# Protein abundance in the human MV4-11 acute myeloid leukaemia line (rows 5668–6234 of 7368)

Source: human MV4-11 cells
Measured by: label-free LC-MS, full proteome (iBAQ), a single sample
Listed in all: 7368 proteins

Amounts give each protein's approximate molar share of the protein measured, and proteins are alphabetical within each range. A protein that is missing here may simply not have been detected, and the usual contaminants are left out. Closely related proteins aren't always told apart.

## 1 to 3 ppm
Adrenocortical dysplasia protein homolog (ACD); Disintegrin and metalloproteinase domain-containing protein 15 (ADAM15); tRNA-specific adenosine deaminase 1 (ADAT1); Adenylate cyclase type 9 (ADCY9); Adhesion G protein-coupled receptor L1 (ADGRL1); Adipocyte enhancer-binding protein 1 (AEBP1); Actin filament-associated protein 1 (AFAP1); AF4/FMR2 family member 3 (AFF3); Angiotensinogen (AGT); AFG2-interacting ribosome maturation factor (AIRIM); A-kinase anchor protein 9 (AKAP9); DNA oxidative demethylase ALKBH2 (ALKBH2); Alsin (ALS2); Archaemetzincin-2 (AMZ2).
Protein angel homolog 1 (ANGEL1); Ankyrin-3 (ANK3); Ankyrin repeat domain-containing protein 40 (ANKRD40); Serine/threonine-protein phosphatase 6 regulatory ankyrin repeat subunit C (ANKRD52); Anthrax toxin receptor 2 (ANTXR2); AP-4 complex subunit epsilon-1 (AP4E1); Amyloid beta precursor protein binding family B member 1 (APBB1); ADP-ribosylation factor 4 (ARF4); Rho GTPase-activating protein 12 (ARHGAP12); Rho GTPase-activating protein 19 (ARHGAP19); Rho GTPase-activating protein 44 (ARHGAP44); Rho guanine nucleotide exchange factor 12 (ARHGEF12); Rho guanine nucleotide exchange factor 40 (ARHGEF40); AT-rich interactive domain-containing protein 4B (ARID4B).
ADP-ribosylation factor-like protein 15 (ARL15); ADP-ribosylation factor-like protein 6 (ARL6); Armadillo repeat-containing protein 5 (ARMC5); Arsenite methyltransferase (AS3MT); Ankyrin repeat and SOCS box protein 1 (ASB1); Putative Polycomb group protein ASXL2 (ASXL2); Alpha-tubulin N-acetyltransferase 1 (ATAT1); Protein Atg16l2 (ATG16L2); Atlastin-1 (ATL1); Polyamine-transporting ATPase 13A3 (ATP13A3); V-type proton ATPase subunit F (ATP6V1F); Probable phospholipid-transporting ATPase IIB (ATP9B); Transcriptional regulator ATRX (ATRX); Methylglutaconyl-CoA hydratase, mitochondrial (AUH).
Beta-1,4-glucuronyltransferase 1 (B4GAT1); Bcl2-associated agonist of cell death (BAD); BAH and coiled-coil domain-containing protein 1 (BAHCC1); Ubiquitin carboxyl-terminal hydrolase BAP1 (BAP1); BRCA1-associated RING domain protein 1 (BARD1); Bromodomain adjacent to zinc finger domain protein 2A (BAZ2A); B-cell lymphoma/leukemia 11B (BCL11B); BCL-6 corepressor (BCOR); BEN domain-containing protein 3 (BEND3); BRD4-interacting chromatin-remodeling complex-associated protein (BICRA); BRD4-interacting chromatin-remodeling complex-associated protein-like (BICRAL); Myc box-dependent-interacting protein 1 (BIN1); Bridging integrator 3 (BIN3); Bridge-like lipid transfer protein family member 2 (BLTP2).
Bridge-like lipid transfer protein family member 3B (BLTP3B); Breast cancer type 1 susceptibility protein (BRCA1); Bromodomain-containing protein 9 (BRD9); Fanconi anemia group J protein (BRIP1); BTB/POZ domain-containing protein 10 (BTBD10); Mitotic checkpoint serine/threonine-protein kinase BUB1 (BUB1); Synaptic plasticity regulator PANTS (C22orf39); CDK5 and ABL1 enzyme substrate 1 (CABLES1); CDK2-associated and cullin domain-containing protein 1 (CACUL1); Calmodulin-regulated spectrin-associated protein 1 (CAMSAP1); Soluble calcium-activated nucleotidase 1 (CANT1); Calpain-15 (CAPN15); Caskin-2 (CASKIN2); Caspase-10 (CASP10).
Caspase-9 (CASP9); Cytosolic arginine sensor for mTORC1 subunit 2 (CASTOR2); Coiled-coil domain-containing protein 174 (CCDC174); Coiled-coil domain-containing protein 97 (CCDC97); Complement decay-accelerating factor (CD55); CD59 glycoprotein (CD59); SLAM family member 5 (CD84); Cell division cycle protein 20 homolog (CDC20); M-phase inducer phosphatase 3 (CDC25C); Hsp90 co-chaperone Cdc37-like 1 (CDC37L1); Serine/threonine-protein kinase MRCK beta (CDC42BPB); Cyclin-dependent kinase 10 (CDK10); Mitochondrial tRNA methylthiotransferase CDK5RAP1 (CDK5RAP1); Cyclin-dependent kinase inhibitor 2A (CDKN2A).
Cerebellar degeneration-related protein 2-like (CDR2L); Phosphatidate cytidylyltransferase 2 (CDS2); Centromere protein U (CENPU); Centromere protein X (CENPX); Centrosomal protein of 112 kDa (CEP112); Centrosomal protein of 192 kDa (CEP192); Cofilin-2 (CFL2); Properdin (CFP); Cell growth regulator with EF hand domain protein 1 (CGREF1); Chromodomain-helicase-DNA-binding protein 7 (CHD7); Chromogranin-A (CHGA); Rab proteins geranylgeranyltransferase component A 1 (CHM); Carbohydrate sulfotransferase 10 (CHST10); Carbohydrate sulfotransferase 14 (CHST14).
Protein capicua homolog (CIC); Cytoskeleton-associated protein 2 (CKAP2); Dual specificity protein kinase CLK2 (CLK2); Cap-specific mRNA (nucleoside-2'-O-)-methyltransferase 2 (CMTR2); Contactin-1 (CNTN1); Collagen alpha-1(XVIII) chain (COL18A1); COMM domain-containing protein 3 (COMMD3); E3 ubiquitin-protein ligase COP1 (COP1); Copine-8 (CPNE8); Carbamoyl-phosphate synthase [ammonia], mitochondrial (CPS1); Protein cereblon (CRBN); Chondroitin sulfate N-acetylgalactosaminyltransferase 2 (CSGALNACT2); Procathepsin L (CTSL); CTTNBP2 N-terminal-like protein (CTTNBP2NL).
Cytochrome P450 2J2 (CYP2J2); DDB1- and CUL4-associated factor 10 (DCAF10); DDB1- and CUL4-associated factor 5 (DCAF5); DCN1-like protein 4 (DCUN1D4); ATP-dependent DNA helicase DDX11 (DDX11/DDX11L8); Deformed epidermal autoregulatory factor 1 homolog (DEAF1); DENN domain-containing protein 11 (DENND11); DNA fragmentation factor subunit beta (DFFB); Protein DGCR6L (DGCR6L/DGCR6); Diacylglycerol kinase epsilon (DGKE); Probable ATP-dependent RNA helicase DHX34 (DHX34); Putative ATP-dependent RNA helicase DHX57 (DHX57); Dickkopf-related protein 1 (DKK1); Disks large-associated protein 5 (DLGAP5).
Dynein axonemal heavy chain 1 (DNAH1); DnaJ homolog subfamily B member 4 (DNAJB4); DnaJ homolog subfamily B member 5 (DNAJB5); DnaJ homolog subfamily C member 1 (DNAJC1); DnaJ homolog subfamily C member 16 (DNAJC16); Protein C-mannosyl-transferase DPY19L1 (DPY19L1); Probable C-mannosyltransferase DPY19L4 (DPY19L4); Desmoplakin (DSP); Dystrobrevin beta (DTNB); tRNA-uridine aminocarboxypropyltransferase 2 (DTWD2); Probable E3 ubiquitin-protein ligase DTX2 (DTX2); Dual specificity protein phosphatase 22 (DUSP22); Decapping and exoribonuclease protein (DXO); Transcription factor E2F2 (E2F2).
Transcription factor E2F6 (E2F6); Erythroid differentiation-related factor 1 (EDRF1); EEIG family member 2 (EEIG2); Eukaryotic translation initiation factor 2-alpha kinase 3 (EIF2AK3); ELAV-like protein 2 (ELAVL2); Structure-specific endonuclease subunit EME1 (EME1); EMILIN-2 (EMILIN2); Cytosolic endo-beta-N-acetylglucosaminidase (ENGASE); Ectonucleoside triphosphate diphosphohydrolase 6 (ENTPD6); Enhancer of polycomb homolog 1 (EPC1); EPM2A-interacting protein 1 (EPM2AIP1); ETS domain-containing transcription factor ERF (ERF); Glutamate-rich protein 1 (ERICH1); Separin (ESPL1).
Ethanolamine kinase 1 (ETNK1); EVI5-like protein (EVI5L); Envoplakin (EVPL); Exonuclease 3'-5' domain-containing protein 2 (EXD2); Nuclease EXOG, mitochondrial (EXOG); Histone-lysine N-methyltransferase EZH2 (EZH2); F5H1R7; Fatty-acid amide hydrolase 1 (FAAH); Gastrotropin (FABP6); Protein NOXP20 (FAM114A1); Constitutive coactivator of PPAR-gamma-like protein 2 (FAM120C); Protein FAM241B (FAM241B); Protein FAM83D (FAM83D); Protein FAM83H (FAM83H).
FAST kinase domain-containing protein 3, mitochondrial (FASTKD3); Probable fibrosin-1 (FBRS); F-box only protein 9 (FBXO9); Protein fem-1 homolog B (FEM1B); Ferry endosomal RAB5 effector complex subunit 3 (FERRY3); FGGY carbohydrate kinase domain-containing protein (FGGY); Tyrosine-protein kinase Fgr (FGR); Ribitol 5-phosphate transferase FKRP (FKRP); Forkhead box protein J2 (FOXJ2); Protein furry homolog (FRY); Fibronectin type III and SPRY domain-containing protein 1 (FSD1); Polypeptide N-acetylgalactosaminyltransferase 10 (GALNT10); GATA zinc finger domain-containing protein 1 (GATAD1); Guanylate-binding protein 4 (GBP4).
Guided entry of tail-anchored proteins factor 1 (GET1); Glucose-fructose oxidoreductase domain-containing protein 2 (GFOD2); GTPase IMAP family member 2 (GIMAP2); PDZ domain-containing protein GIPC1 (GIPC1); Guanine nucleotide-binding protein subunit alpha-12 (GNA12); Guanine nucleotide-binding protein G(I)/G(S)/G(O) subunit gamma-10 (GNG10); Glucosamine-6-phosphate deaminase 2 (GNPDA2); Golgi phosphoprotein 3-like (GOLPH3L); Glycerol-3-phosphate acyltransferase 4 (GPAT4); Vasculin (GPBP1); Integral membrane protein GPR180 (GPR180); Golgi pH regulator A (GPR89A/GPR89B); Protein Aster-A (GRAMD1A); Glutamate receptor-interacting protein 1 (GRIP1).
tRNA-queuosine alpha-mannosyltransferase (GTDC1); General transcription factor IIE subunit 1 (GTF2E1); GTP-binding protein 2 (GTPBP2); E3 ubiquitin-protein ligase HACE1 (HACE1); HAUS augmin-like complex subunit 8 (HAUS8); Host cell factor 2 (HCFC2); Potassium/sodium hyperpolarization-activated cyclic nucleotide-gated channel 1 (HCN1); Haloacid dehalogenase-like hydrolase domain-containing protein 3 (HDHD3); Probable E3 ubiquitin-protein ligase HECTD4 (HECTD4); 3'-5' exoribonuclease HELZ2 (HELZ2); MTRF1L release factor glutamine methyltransferase (HEMK1); E3 ubiquitin-protein ligase HERC2 (HERC2); E3 ISG15--protein ligase HERC5 (HERC5); Protein HEXIM1 (HEXIM1).
Protein HEXIM2 (HEXIM2); 3-hydroxy-3-methylglutaryl-coenzyme A reductase (HMGCR); Homer protein homolog 1 (HOMER1); Homeobox protein Hox-C8 (HOXC8/HOXB8); Inhibitor of Bruton tyrosine kinase (IBTK); Intercellular adhesion molecule 2 (ICAM2); Interferon gamma receptor 1 (IFNGR1); Interleukin-12 receptor subunit beta-1 (IL12RB1); Interleukin-6 receptor subunit beta (IL6ST); U3 small nucleolar ribonucleoprotein protein IMP4 (IMP4); Inner centromere protein (INCENP); Integrator complex subunit 6-like (INTS6L); Inositol hexakisphosphate kinase 1 (IP6K1); Ubiquitin-like protein ISG15 (ISG15).
Integrin alpha-6 (ITGA6); Integrin alpha-V (ITGAV); Integrin beta-7 (ITGB7); Inositol 1,4,5-trisphosphate-gated calcium channel ITPR2 (ITPR2); Protein ITPRID2 (ITPRID2); Tyrosine-protein kinase JAK2 (JAK2); Junction-mediating and -regulatory protein (JMY); KAT8 regulatory NSL complex subunit 1 (KANSL1); Katanin p80 WD40 repeat-containing subunit B1 (KATNB1); Lysine-specific demethylase 2A (KDM2A); Dyslexia-associated protein KIAA0319-like protein (KIAA0319L); Kinesin-like protein KIF20A (KIF20A); Kinesin-like protein KIF23 (KIF23); Kinesin-associated protein 3 (KIFAP3).
Kelch domain-containing protein 3 (KLHDC3); Histone-lysine N-methyltransferase 2B (KMT2B); Outer kinetochore KNL1 complex subunit KNL1 (KNL1); Lysine-rich nucleolar protein 1 (KNOP1); Krev interaction trapped protein 1 (KRIT1); Lethal(3)malignant brain tumor-like protein 2 (L3MBTL2); Purine nucleoside phosphorylase LACC1 (LACC1); Galectin-8 (LGALS8); DNA ligase 4 (LIG4); Protein lin-9 homolog (LIN9); Octanoyl-[acyl-carrier-protein]:protein N-octanoyltransferase LIPT2, mitochondrial (LIPT2); LIM domain transcription factor LMO4 (LMO4); LIM domain only protein 7 (LMO7); Lon protease homolog 2, peroxisomal (LONP2).
Leucine-rich alpha-2-glycoprotein (LRG1); Ligand-dependent nuclear receptor-interacting factor 1 (LRIF1); Leucine-rich repeat-containing protein 14 (LRRC14); U7 snRNA-associated Sm-like protein LSm11 (LSM11); T-lymphocyte surface antigen Ly-9 (LY9); Mucosa-associated lymphoid tissue lymphoma translocation protein 1 (MALT1); Mannosyl-oligosaccharide 1,2-alpha-mannosidase IB (MAN1A2); Mitogen-activated protein kinase kinase kinase 1 (MAP3K1); Mitogen-activated protein kinase kinase kinase kinase 1 (MAP4K1); Mitogen-activated protein kinase kinase kinase kinase 2 (MAP4K2); MAP7 domain-containing protein 3 (MAP7D3); Target of rapamycin complex 2 subunit MAPKAP1 (MAPKAP1); Megakaryocyte-associated tyrosine-protein kinase (MATK); Induced myeloid leukemia cell differentiation protein Mcl-1 (MCL1).
Germinal-center associated nuclear protein (MCM3AP); NADP-dependent malic enzyme (ME1); Mediator of RNA polymerase II transcription subunit 29 (MED29); Mediator of RNA polymerase II transcription subunit 6 (MED6); Myocyte-specific enhancer factor 2A (MEF2A); Melanotransferrin (MELTF); Ribosome assembly protein METTL17, mitochondrial (METTL17); Probable methyltransferase-like protein 25 (METTL25); tRNA N(3)-cytidine methyltransferase METTL8, mitochondrial (METTL8); Hippocampus abundant transcript-like protein 1 (MFSD14B); Alpha-1,3-mannosyl-glycoprotein 4-beta-N-acetylglucosaminyltransferase B (MGAT4B); Monoglyceride lipase (MGLL); E3 ubiquitin-protein ligase MIB1 (MIB1); Ubiquitin carboxyl-terminal hydrolase MINDY-1 (MINDY1).
Multiple inositol polyphosphate phosphatase 1 (MINPP1); E3 ubiquitin-protein ligase makorin-3 (MKRN3); Protein MMS22-like (MMS22L); Adenylyltransferase and sulfurtransferase MOCS3 (MOCS3); Myeloperoxidase (MPO); Metallophosphoesterase MPPED2 (MPPED2); Small ribosomal subunit protein uS14m (MRPS14); Microtubule cross-linking factor 1 (MTCL1); Methylenetetrahydrofolate reductase (NADPH) (MTHFR); Mitoregulin (MTLN); Phosphatidylinositol-3,5-bisphosphate 3-phosphatase MTMR3 (MTMR3); Mitochondrial nucleoid-associated protein 1 (MTNAP1); Peptide chain release factor 1-like, mitochondrial (MTRF1L); Myc proto-oncogene protein (MYC).
Unconventional myosin-Va (MYO5A); Deubiquitinase MYSM1 (MYSM1); Mitotic-spindle organizing protein 2A (MZT2A/MZT2B); NEDD4-binding protein 2 (N4BP2); Natural cytotoxicity triggering receptor 3 ligand 1 (NCR3LG1); Nuclear distribution protein nudE-like 1 (NDEL1); Bifunctional heparan sulfate N-deacetylase/N-sulfotransferase 2 (NDST2); Serine/threonine-protein kinase Nek1 (NEK1); Neuralized-like protein 4 (NEURL4); Neurofibromin (NF1); Nuclear factor of activated T-cells, cytoplasmic 1 (NFATC1); NF-kappa-B inhibitor epsilon (NFKBIE); Na(+)/H(+) exchange regulatory cofactor NHE-RF2 (NHERF2); Magnesium transporter NIPA1 (NIPA1).
Protein NipSnap homolog 3A (NIPSNAP3A); NK-tumor recognition protein (NKTR); Nicotinamide/nicotinic acid mononucleotide adenylyltransferase 3 (NMNAT3); Glycylpeptide N-tetradecanoyltransferase 2 (NMT2); Neurogenic locus notch homolog protein 1 (NOTCH1); Neurogenic locus notch homolog protein 2 (NOTCH2); Protein NPAT (NPAT); GATOR1 complex protein NPRL3 (NPRL3); Nuclear receptor subfamily 2 group C member 1 (NR2C1); tRNA (cytosine(72)-C(5))-methyltransferase NSUN6 (NSUN6); Opioid growth factor receptor-like protein 1 (OGFRL1); Protein kinase C and casein kinase substrate in neurons protein 3 (PACSIN3); Platelet-activating factor acetylhydrolase 2, cytoplasmic (PAFAH2); Palladin (PALLD).
Palmdelphin (PALMD); Pantothenate kinase 3 (PANK3); Poly(A) polymerase gamma (PAPOLG); Protein mono-ADP-ribosyltransferase PARP14 (PARP14); Protein mono-ADP-ribosyltransferase PARP16 (PARP16); Alpha-parvin (PARVA); Polycomb group RING finger protein 1 (PCGF1); Polycomb group RING finger protein 3 (PCGF3); Pericentrin (PCNT); Programmed cell death protein 2 (PDCD2); Myomegalin (PDE4DIP); PDZ domain-containing protein 8 (PDZD8); Peroxisomal ATPase PEX1 (PEX1); Peroxisomal ATPase PEX6 (PEX6).
6-phosphofructo-2-kinase/fructose-2,6-bisphosphatase 3 (PFKFB3); Glucose 1,6-bisphosphate synthase (PGM2L1); Phosphatase and actin regulator 2 (PHACTR2); Phosphatase and actin regulator 4 (PHACTR4); PHD finger protein 19 (PHF19); PHD finger protein 21A (PHF21A); PHD and RING finger domain-containing protein 1 (PHRF1); Phytanoyl-CoA dioxygenase, peroxisomal (PHYH); Phosphatidylinositol 4-kinase type 2-beta (PI4K2B); E3 SUMO-protein ligase PIAS2 (PIAS2); Progesterone-induced-blocking factor 1 (PIBF1); GPI ethanolamine phosphate transferase 1 (PIGN); Phosphatidylinositol 4,5-bisphosphate 3-kinase catalytic subunit alpha isoform (PIK3CA); Phosphatidylinositol 5-phosphate 4-kinase type-2 beta (PIP4K2B).
Membrane-associated phosphatidylinositol transfer protein 1 (PITPNM1); 1-phosphatidylinositol 4,5-bisphosphate phosphodiesterase beta-1 (PLCB1); Phospholipase D1 (PLD1); Puratrophin-1 (PLEKHG4); PMS1 protein homolog 1 (PMS1); POC1 centriolar protein homolog A (POC1A); Pogo transposable element with KRAB domain (POGK); Protein O-glucosyltransferase 2 (POGLUT2); DNA-directed RNA polymerase II subunit RPB9 (POLR2I); Protein O-linked-mannose beta-1,2-N-acetylglucosaminyltransferase 1 (POMGNT1); Inositol hexakisphosphate and diphosphoinositol-pentakisphosphate kinase 1 (PPIP5K1); Protein phosphatase 1E (PPM1E); RelA-associated inhibitor (PPP1R13L); Protein phosphatase 1 regulatory subunit 16A (PPP1R16A).
Neurabin-2 (PPP1R9B); PR domain zinc finger protein 10 (PRDM10); PRELI domain-containing protein 1, mitochondrial (PRELID1); 5'-AMP-activated protein kinase subunit beta-1 (PRKAB1); 5'-AMP-activated protein kinase subunit gamma-2 (PRKAG2); Protein kinase C epsilon type (PRKCE); Protein kinase C iota type (PRKCI); Protein kinase C theta type (PRKCQ); Protein PRRC2B (PRRC2B); PH and SEC7 domain-containing protein 3 (PSD3); Proline-serine-threonine phosphatase-interacting protein 2 (PSTPIP2); Protein prenyltransferase alpha subunit repeat-containing protein 1 (PTAR1); Pentatricopeptide repeat-containing protein 2, mitochondrial (PTCD2); Prostaglandin E2 receptor EP4 subtype (PTGER4).
tRNA pseudouridine synthase-like 1 (PUSL1); Paxillin (PXN); Coiled-coil domain-containing protein R3HCC1L (R3HCC1L); R3H domain-containing protein 1 (R3HDM1); Rab11 family-interacting protein 5 (RAB11FIP5); DNA repair and recombination protein RAD54B (RAD54B); Ral GTPase-activating protein subunit alpha-1 (RALGAPA1); Ras GTPase-activating protein 1 (RASA1); Ras GTPase-activating protein 2 (RASA2); Ras association domain-containing protein 7 (RASSF7); RNA-binding protein 4B (RBM4B); RNA-binding motif protein, X-linked 2 (RBMX2); RNA-binding protein with multiple splicing (RBPMS); RCC1 domain-containing protein 1 (RCCD1).
ATP-dependent DNA helicase Q4 (RECQL4); Receptor expression-enhancing protein 3 (REEP3); RAB11-binding protein RELCH (RELCH); Raftlin (RFTN1); Rapamycin-insensitive companion of mTOR (RICTOR); Ras and Rab interactor 3 (RIN3); E3 ubiquitin-protein ligase RING2 (RNF2); E3 ubiquitin-protein ligase RNF216 (RNF216); E3 ubiquitin-protein ligase RNF25 (RNF25); Ribonuclease P protein subunit p40 (RPP40); Pseudouridylate synthase RPUSD4, mitochondrial (RPUSD4); Ras-related protein R-Ras (RRAS); Ribosomal RNA processing protein 36 homolog (RRP36/ING2); Remodeling and spacing factor 1 (RSF1).
Regulator of telomere elongation helicase 1 (RTEL1); RUN and FYVE domain-containing protein 2 (RUFY2); Sacsin (SACS); Store-operated calcium entry-associated regulatory factor (SARAF); Myotubularin-related protein 13 (SBF2); Protein strawberry notch homolog 2 (SBNO2); Sterol regulatory element-binding protein cleavage-activating protein (SCAP); Stearoyl-CoA desaturase 5 (SCD5); Sec1 family domain-containing protein 2 (SCFD2); Protein sel-1 homolog 3 (SEL1L3); Protein adenylyltransferase SelO, mitochondrial (SELENOO); Pigment epithelium-derived factor (SERPINF1); Histone-lysine N-methyltransferase SETD1B (SETD1B); Probable helicase senataxin (SETX).
Protein SFI1 homolog (SFI1); Sideroflexin-5 (SFXN5); Sialic acid-binding Ig-like lectin 7 (SIGLEC7); Signal-induced proliferation-associated 1-like protein 1 (SIPA1L1); Signal-regulatory protein beta-1 (SIRPB1); NAD-dependent protein deacetylase sirtuin-7 (SIRT7); SKA complex subunit 1 (SKA1); S-phase kinase-associated protein 2 (SKP2); Solute carrier family 12 member 4 (SLC12A4); Reduced folate transporter (SLC19A1); Sodium-dependent phosphate transporter 2 (SLC20A2); Proton-coupled amino acid transporter 1 (SLC36A1); Proton-coupled folate transporter (SLC46A1); Sodium- and chloride-dependent taurine transporter (SLC6A6).
Sodium/hydrogen exchanger 1 (SLC9A1); Sodium/hydrogen exchanger 6 (SLC9A6); Schlafen family member 5 (SLFN5); Pre-mRNA-splicing factor SLU7 (SLU7); Nonsense-mediated mRNA decay factor SMG5 (SMG5); Smoothelin (SMTN); Single-strand selective monofunctional uracil DNA glycosylase (SMUG1); Protein-lysine N-methyltransferase SMYD4 (SMYD4); Synaptosomal-associated protein 47 (SNAP47); snRNA-activating protein complex subunit 4 (SNAPC4); U11/U12 small nuclear ribonucleoprotein 48 kDa protein (SNRNP48); Sorting nexin-14 (SNX14); Sorting nexin-30 (SNX30); Sortilin-related receptor (SORL1).
Nuclear autoantigen Sp-100 (SP100); Sperm-associated antigen 5 (SPAG5); SPATA22; Spatacsin (SPG11); Sphingosine kinase 2 (SPHK2); SPRY domain-containing protein 3 (SPRYD3); SRC kinase signaling inhibitor 1 (SRCIN1); Sterol regulatory element-binding protein 2 (SREBF2); Sulfiredoxin-1 (SRXN1); Calcium-responsive transactivator (SS18L1); Single-stranded DNA-binding protein 2 (SSBP2); Suppressor of tumorigenicity 14 protein (ST14); Beta-galactoside alpha-2,6-sialyltransferase 1 (ST6GAL1); Suppressor of tumorigenicity 7 protein (ST7).
Suppressor of fused homolog (SUFU); STAGA complex 65 subunit gamma (SUPT7L); Nesprin-1 (SYNE1); Synaptojanin-1 (SYNJ1); Synaptojanin-2 (SYNJ2); Protein TANC1 (TANC1); Tubulin-specific chaperone cofactor E-like protein (TBCEL); T-box transcription factor TBX2 (TBX2); Transcription factor 19 (TCF19); Tectonin beta-propeller repeat-containing protein 1 (TECPR1); Tubulin epsilon and delta complex protein 1 (TEDC1); AP-4 complex accessory subunit Tepsin (TEPSIN); Transducin-like enhancer protein 1 (TLE1); Transmembrane and coiled-coil domain-containing protein 4 (TMCO4).
Transmembrane protein 131 (TMEM131); Transmembrane protein 143 (TMEM143); BOS complex subunit TMEM147 (TMEM147); Transmembrane protein 181 (TMEM181); Transmembrane protein 231 (TMEM231); Transmembrane protein 39A (TMEM39A); Transmembrane protein 87A (TMEM87A); Transmembrane and immunoglobulin domain-containing protein 2 (TMIGD2); Tropomodulin-1 (TMOD1); Tumor necrosis factor receptor superfamily member 1B (TNFRSF1B); TOM1-like protein 2 (TOM1L2); Apoptosis-stimulating of p53 protein 2 (TP53BP2); Two pore channel protein 1 (TPCN1); Protein-tyrosine sulfotransferase 2 (TPST2).
Trafficking protein particle complex subunit 14 (TRAPPC14); E3 ubiquitin-protein ligase TRIM11 (TRIM11); Tripartite motif-containing protein 14 (TRIM14); E3 ubiquitin-protein ligase TRIM15 (TRIM15); E3 ubiquitin-protein ligase TRIM9 (TRIM9); tRNA:m(4)X modification enzyme TRM13 homolog (TRMT13); Pseudouridylate synthase TRUB2, mitochondrial (TRUB2); Hamartin (TSC1); TSC22 domain family protein 2 (TSC22D2); tRNA-splicing endonuclease subunit Sen15 (TSEN15); t-SNARE domain-containing protein 1 (TSNARE1); Tetratricopeptide repeat protein 17 (TTC17); Tetratricopeptide repeat protein 39C (TTC39C); Dual specificity protein kinase TTK (TTK).
Tubulin monoglutamylase TTLL4 (TTLL4); Alpha-tocopherol transfer protein-like (TTPAL); Tubulin epsilon chain (TUBE1); Twinkle mtDNA helicase (TWNK); Thioredoxin domain-containing protein 9 (TXNDC9); Peroxisomal leader peptide-processing protease (TYSND1); tRNA wybutosine-synthesizing protein 3 homolog (TYW3); Ubiquitin-conjugating enzyme E2 J1 (UBE2J1); Ubiquitin-protein ligase E3B (UBE3B); E3 ubiquitin-protein ligase E3D (UBE3D); Serine/threonine-protein kinase ULK1 (ULK1); Regulator of nonsense transcripts 3A (UPF3A); Up-regulator of cell proliferation (URGCP); Ubiquitin carboxyl-terminal hydrolase 1 (USP1).
Ubiquitin carboxyl-terminal hydrolase 13 (USP13); Ubiquitin carboxyl-terminal hydrolase 20 (USP20); Ubiquitin carboxyl-terminal hydrolase 25 (USP25); Ubiquitin carboxyl-terminal hydrolase 38 (USP38); Synaptic vesicle membrane protein VAT-1 homolog-like (VAT1L); Vezatin (VEZT); Intermembrane lipid transfer protein VPS13B (VPS13B); Vacuolar protein sorting-associated protein 37C (VPS37C); Vacuolar protein sorting-associated protein 41 homolog (VPS41); WD repeat-containing protein 37 (WDR37); WD repeat-containing protein 46 (WDR46); WD repeat-containing protein 62 (WDR62); WD repeat-containing protein 76 (WDR76); WD repeat domain-containing protein 83 (WDR83).
Protein KIBRA (WWC1); WW domain-containing oxidoreductase (WWOX); YEATS domain-containing protein 2 (YEATS2); Tyrosine-protein kinase Yes (YES1); Zinc finger and BTB domain-containing protein 24 (ZBTB24); Zinc finger and BTB domain-containing protein 44 (ZBTB44); Zinc finger and BTB domain-containing protein 48 (ZBTB48); Zinc finger and BTB domain-containing protein 9 (ZBTB9); Zinc finger C2HC domain-containing protein 1A (ZC2HC1A); Zinc finger CCHC domain-containing protein 2 (ZCCHC2); rRNA N(6)-adenosine-methyltransferase ZCCHC4 (ZCCHC4); Palmitoyltransferase ZDHHC17 (ZDHHC17); AN1-type zinc finger protein 3 (ZFAND3); Protrudin (ZFYVE27).
Zinc fingers and homeoboxes protein 1 (ZHX1); Zinc fingers and homeoboxes protein 1, isoform 2 (ZHX1-C8orf76/C8orf76); Zinc fingers and homeoboxes protein 2 (ZHX2); Zinc finger protein with KRAB and SCAN domains 4 (ZKSCAN4); Neurotrophin receptor-interacting factor homolog (ZNF274); Zinc finger protein 280D (ZNF280D); Zinc finger protein 281 (ZNF281); Zinc finger protein 318 (ZNF318); E3 SUMO-protein ligase ZNF451 (ZNF451); Zinc finger protein 512B (ZNF512B); Zinc finger protein 526 (ZNF526); Zinc finger protein 561 (ZNF561); Zinc finger protein 564 (ZNF564); Zinc finger protein 579 (ZNF579).
Zinc finger protein 609 (ZNF609); Zinc finger protein 644 (ZNF644); Zinc finger protein 773 (ZNF773); Zinc finger protein 800 (ZNF800); NFX1-type zinc finger-containing protein 1 (ZNFX1); Zinc finger SWIM domain-containing protein 8 (ZSWIM8); ZZ-type zinc finger-containing protein 3 (ZZZ3).